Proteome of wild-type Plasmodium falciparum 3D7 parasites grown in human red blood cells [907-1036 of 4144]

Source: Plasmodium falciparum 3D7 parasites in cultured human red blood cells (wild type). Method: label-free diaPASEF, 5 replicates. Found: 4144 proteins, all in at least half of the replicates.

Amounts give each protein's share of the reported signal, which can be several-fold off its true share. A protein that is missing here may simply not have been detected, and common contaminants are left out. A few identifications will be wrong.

| Rank | Symbol | Accession | Protein name | Amount (%) |
| --- | --- | --- | --- | --- |
| 907 | PF3D7_1023200 | Q8IJH3 | Orotidine 5'-phosphate decarboxylase | 0.025 |
| 908 | PF3D7_1460300 | C6S3J6 | 60S ribosomal protein L29 | 0.025 |
| 909 | PF3D7_1107200 | Q8IIT1 | Intu_longin_1 domain-containing protein | 0.025 |
| 910 | PF3D7_0404300 | Q8I1Y6 | RanBD1 domain-containing protein | 0.025 |
| 911 | PF3D7_1306600 | Q8IEP9 | V-type proton ATPase subunit H | 0.025 |
| 912 | PF3D7_1350200 | Q8IDJ7 | Small nuclear ribonucleoprotein E | 0.025 |
| 913 | PF3D7_1245100 | Q8I4Y0 | Kinesin-13, putative | 0.025 |
| 914 | PFF0160c | Q08210 | Dihydroorotate dehydrogenase (quinone), mitochondrial | 0.024 |
| 915 | PF3D7_0505800 | Q8I444 | Small ubiquitin-related modifier | 0.024 |
| 916 | PF3D7_0717900 | Q8IBS1 | Thioredoxin-like protein | 0.024 |
| 917 | PF3D7_0700800 | A0A143ZWD4 | Pfmc-2TM Maurer's cleft two transmembrane protein | 0.024 |
| 918 | PF3D7_1110500 | Q8IIQ6 | Vacuolar protein sorting-associated protein 35 | 0.024 |
| 919 | METAP1b | Q8IJP2 | Methionine aminopeptidase 1b | 0.024 |
| 920 | PF3D7_1028600 | Q8IJB8 | Uncharacterized protein | 0.024 |
| 921 | PFS47 | Q8IDN0 | Female gametocyte surface protein P47 | 0.024 |
| 922 | PF3D7_1455200.1 | A0A144A2R4 | Methyltransferase, putative | 0.024 |
| 923 | PF3D7_1309500 | Q8I700 | H/ACA ribonucleoprotein complex subunit | 0.024 |
| 924 | PF3D7_1340600 | A0A5K1K8J0 | RNA lariat debranching enzyme, putative | 0.024 |
| 925 | PF3D7_1119300 | Q8IIH4 | Splicing factor U2AF small subunit, putative | 0.024 |
| 926 | PF3D7_0523400 | Q8I3N0 | DnaJ protein, putative | 0.024 |
| 927 | VPS26 | Q8I4T1 | Vacuolar protein sorting-associated protein 26 | 0.024 |
| 928 | PF3D7_1115800 | Q8IIK7 | Uncharacterized protein | 0.024 |
| 929 | PF3D7_1141300 | Q8IHV2 | PH domain-containing protein | 0.024 |
| 930 | PF3D7_1452300 | Q8IKV3 | Derlin | 0.024 |
| 931 | PF3D7_0606600 | C6KSR4 | WD repeat-containing protein | 0.024 |
| 932 | PF3D7_1366600 | Q8ID42 | Signal recognition particle receptor subunit alpha, putative | 0.024 |
| 933 | PF3D7_0220000 | O96275 | Liver stage antigen 3 | 0.024 |
| 934 | MCA3 | Q8ILT4 | Metacaspase-3 | 0.024 |
| 935 | PF3D7_1367700 | Q8ID31 | Alanine--tRNA ligase | 0.024 |
| 936 | PF14_0444 | Q8IL06 | Uncharacterized protein PF3D7_1446700 | 0.024 |
| 937 | PF3D7_1409400 | Q8IM01 | COPI associated protein | 0.023 |
| 938 | APN1 | Q8IE02 | Apurinic-apyrimidinic endonuclease 1 | 0.023 |
| 939 | PF92 | Q8ID66 | Merozoite surface protein P92 | 0.023 |
| 940 | PF3D7_1315600 | C0H5B7 | CDP-diacylglycerol--inositol 3-phosphatidyltransferase | 0.023 |
| 941 | PF3D7_1319000 | Q8IEC6 | Uncharacterized protein | 0.023 |
| 942 | PF3D7_0508200 | C0H4D2 | Longevity-assurance (LAG1) protein, putative | 0.023 |
| 943 | PF3D7_0527200 | Q8I3J3 | Ubiquitin carboxyl-terminal hydrolase | 0.023 |
| 944 | PF3D7_0616200 | C6KT03 | Kinetochore protein NDC80, putative | 0.023 |
| 945 | PF3D7_1354200 | Q8IDF9 | Phosphoinositide phosphatase SAC1 | 0.023 |
| 946 | PF3D7_1361000 | Q8ID96 | Protein arginine N-methyltransferase | 0.023 |
| 947 | PF3D7_1104200 | Q8IIW0 | Chromatin remodeling protein | 0.023 |
| 948 | PF3D7_0822900 | Q8IB63 | Uncharacterized protein | 0.023 |
| 949 | PF3D7_0311800 | O77349 | ATP synthase F0 subunit d-like protein, putative | 0.023 |
| 950 | PF13_0023 | Q8IER7 | Probable DNA-directed RNA polymerase II subunit RPB11 | 0.023 |
| 951 | PF3D7_1022900 | Q8IJH6 | CDGSH iron-sulfur domain-containing protein, putative | 0.023 |
| 952 | PF3D7_0823500 | Q8IB69 | Inner membrane complex protein 1i, putative | 0.023 |
| 953 | PF3D7_1143400 | Q8IHT2 | Eukaryotic translation initiation factor 4C | 0.023 |
| 954 | PF3D7_0934800 | Q7K6A0 | cAMP-dependent protein kinase catalytic subunit | 0.023 |
| 955 | PF3D7_0815400 | Q8IAZ1 | ATP synthase-associated protein, putative | 0.023 |
| 956 | PF3D7_0501800 | Q8I482 | Protein HIRA | 0.023 |
| 957 | PF3D7_0904700 | Q8I3A2 | Bacterial histone-like protein | 0.023 |
| 958 | PF3D7_1369500 | A0A5K1K8X7 | Uncharacterized protein | 0.023 |
| 959 | PF3D7_0723600 | Q8IBL7 | Proteasome assembly chaperone 4, putative | 0.023 |
| 960 | PF3D7_0909300 | Q8I359 | Apoptosis-related protein | 0.023 |
| 961 | PF3D7_0920700 | Q8I2U6 | CRAL/TRIO domain-containing protein, putative | 0.023 |
| 962 | PF3D7_1249100 | Q8I4U3 | THUMP domain-containing protein | 0.023 |
| 963 | PF3D7_0727900 | Q8IBH8 | 3'-5' exonuclease domain-containing protein | 0.023 |
| 964 | PF3D7_1103800 | Q8IIW4 | CCR4-NOT transcription complex subunit 1, putative | 0.023 |
| 965 | PF3D7_1321900 | Q8IE97 | Uncharacterized protein | 0.023 |
| 966 | PF3D7_0714500 | Q8IBV2 | Transcription elongation factor s-II, putative | 0.023 |
| 967 | PF3D7_0502400 | Q8I476 | Merozoite surface protein 8 | 0.023 |
| 968 | PF3D7_0305200 | O97237 | GRIP and coiled-coil domain-containing protein | 0.023 |
| 969 | PF3D7_0602000 | C6KSM0 | Zinc finger protein, putative | 0.023 |
| 970 | PF3D7_1330600 | Q8IE20 | Elongation factor Tu | 0.023 |
| 971 | PF3D7_0322200 | O97294 | Uncharacterized protein | 0.023 |
| 972 | PF3D7_1237600 | A0A144A0C0 | Periodic tryptophan protein 1, putative | 0.023 |
| 973 | PF3D7_0619700 | C6KT37 | F-box domain-containing protein | 0.022 |
| 974 | PF3D7_0611400 | C6KSV9 | SWIB/MDM2 domain-containing protein | 0.022 |
| 975 | PF3D7_1234500 | Q8I577 | Uncharacterized protein | 0.022 |
| 976 | PF3D7_1465000 | Q8IKI8 | Cytochrome c oxidase subunit ApiCOX25, putative | 0.022 |
| 977 | PF3D7_0303900 | Q9NLB9 | Phosphatidylethanolamine-binding protein, putative | 0.022 |
| 978 | PF3D7_0729100 | C0H4Q1 | Allantoicase | 0.022 |
| 979 | PF3D7_1439700 | Q8IL72 | Leucine carboxyl methyltransferase 1 | 0.022 |
| 980 | PF3D7_0903600.1 | A0A143ZVB6 | Uncharacterized protein | 0.022 |
| 981 | PF3D7_0418200 | Q8I1Q5 | Eukaryotic translation initiation factor 3 subunit M | 0.022 |
| 982 | PF3D7_1317000 | Q8I6Z8 | U4/U6.U5 tri-snRNP-associated protein 2, putative | 0.022 |
| 983 | PF3D7_0822800 | C0H4X1 | U5 small nuclear ribonucleoprotein 40 kDa protein, putative | 0.022 |
| 984 | PF3D7_0411200 | Q9U0H6 | tRNA(Ile)-2-lysyl-cytidine synthase | 0.022 |
| 985 | PF3D7_0302100 | O77306 | Serine/threonine protein kinase | 0.022 |
| 986 | PF3D7_1231500 | Q8I5A5 | Mitosis protein dim1, putative | 0.022 |
| 987 | PF3D7_0108700 | Q8I255 | Secreted ookinete protein, putative | 0.022 |
| 988 | TRXR | P61076 | Thioredoxin reductase | 0.022 |
| 989 | PF3D7_0310300 | C0H469 | Phosphoglycerate mutase, putative | 0.022 |
| 990 | PF3D7_0802900 | C0H4R2 | Uncharacterized protein | 0.022 |
| 991 | PF3D7_1025800 | C6S3D5 | Uncharacterized protein | 0.022 |
| 992 | PF3D7_0501100.1 | Q8I489 | Heat shock protein 40, type II | 0.022 |
| 993 | PF3D7_1407300 | Q8IM21 | Pre-mRNA-splicing factor 38B, putative | 0.022 |
| 994 | PF3D7_0213500 | O96215 | Tetratricopeptide repeat protein, putative | 0.022 |
| 995 | PF3D7_0904900 | Q8I3A0 | Copper-transporting ATPase | 0.022 |
| 996 | PF3D7_0204200 | Q8I665 | Uncharacterized protein | 0.022 |
| 997 | PF3D7_1227600 | Q8I5E2 | Uncharacterized protein | 0.022 |
| 998 | PF3D7_0801400 | A0A5K1K9E5 | Uncharacterized protein | 0.022 |
| 999 | PF3D7_1113700 | Q8IIM5 | Glyoxalase I | 0.022 |
| 1000 | PF3D7_0811400 | C0H4U0 | Non-canonical E2 ubiquitin-conjugating enzyme C-terminal domain-containing protein | 0.022 |
| 1001 | PF3D7_1243000 | Q8I4Z9 | Syntaxin, Qa-SNARE family | 0.022 |
| 1002 | PF3D7_1212500 | Q8I5S7 | Glycerol-3-phosphate 1-O-acyltransferase | 0.022 |
| 1003 | PF3D7_1201000 | Q8I635 | Plasmodium RESA N-terminal domain-containing protein | 0.022 |
| 1004 | PF3D7_0503800 | Q8I463 | 60S ribosomal protein L31 | 0.022 |
| 1005 | PF3D7_0532300 | Q8I3F1 | PRESAN domain-containing protein | 0.022 |
| 1006 | RH2a | Q8IDX6 | Reticulocyte-binding protein homolog 2a | 0.022 |
| 1007 | PF3D7_1119800 | Q8IIG9 | Alternative splicing factor ASF-1, putative | 0.022 |
| 1008 | PF3D7_1455000 | Q8IKS9 | Protein phosphatase PPM3, putative | 0.022 |
| 1009 | PF3D7_1236000 | Q8I563 | Vesicle transport v-SNARE protein VTI1, putative | 0.022 |
| 1010 | PF3D7_1244100 | Q8I4Y9 | N-alpha-acetyltransferase 15, NatA auxiliary subunit, putative | 0.022 |
| 1011 | PF3D7_1308200 | Q8IEN3 | Carbamoyl phosphate synthetase | 0.022 |
| 1012 | PF3D7_0716500 | C0H4M9 | Amine oxidase domain-containing protein | 0.022 |
| 1013 | PF3D7_1244800 | Q8I4Y3 | Translation machinery-associated protein 46, putative | 0.022 |
| 1014 | PF3D7_1127600 | Q8II87 | CRAL/TRIO domain-containing protein, putative | 0.022 |
| 1015 | PF3D7_1362300 | Q8ID84 | Calcium load-activated calcium channel | 0.022 |
| 1016 | PF3D7_1344500 | A0A5K1K8P1 | U6 snRNA phosphodiesterase, putative | 0.022 |
| 1017 | PF3D7_1238500 | Q8I538 | Uncharacterized protein | 0.022 |
| 1018 | PF3D7_0602100 | C6KSM1 | ATP-dependent RNA helicase, putative | 0.021 |
| 1019 | PF3D7_0807600 | C0H4S8 | Uncharacterized protein | 0.021 |
| 1020 | PF3D7_1372100 | C0H5M8 | PRESAN domain-containing protein | 0.021 |
| 1021 | PF3D7_0910300 | Q8I349 | Uncharacterized protein | 0.021 |
| 1022 | PF3D7_1241400 | Q8I515 | RNA-binding protein, putative | 0.021 |
| 1023 | PF3D7_1213700 | Q8I5R8 | DNA-directed RNA polymerases I, II, and III subunit RPABC3 | 0.021 |
| 1024 | PF3D7_0923000 | Q8I2S6 | DNA-directed RNA polymerase II subunit RPB3, putative | 0.021 |
| 1025 | PF3D7_0519800 | Q8I3R2 | EELM2 domain-containing protein, putative | 0.021 |
| 1026 | PF3D7_0311300 | O77353 | Phosphatidylinositol 3- and 4-kinase, putative | 0.021 |
| 1027 | SUB1 | Q8I0V0 | Subtilisin-like protease 1 | 0.021 |
| 1028 | PF3D7_1021400 | A0A143ZZU2 | Transmembrane 9 superfamily member | 0.021 |
| 1029 | PF3D7_1008800 | Q8IJV7 | Nucleolar protein 5, putative | 0.021 |
| 1030 | PF3D7_0810200 | Q8IAT7 | ABC1 family, putative | 0.021 |
| 1031 | PF3D7_1358700 | Q8IDB8 | YOP1-like protein, putative | 0.021 |
| 1032 | PF3D7_0209400 | C6S3B4 | Sugar phosphate phosphatase | 0.021 |
| 1033 | PF3D7_0305300 | O97238 | Transporter, putative | 0.021 |
| 1034 | PF3D7_1322200 | A0A5K1K9E8 | TOG domain-containing protein | 0.021 |
| 1035 | PF3D7_0611900 | C6KSW3 | Lsm12, putative | 0.021 |
| 1036 | PF3D7_0608310 | A0A143ZW95 | Sorting assembly machinery 50 kDa subunit, putative | 0.021 |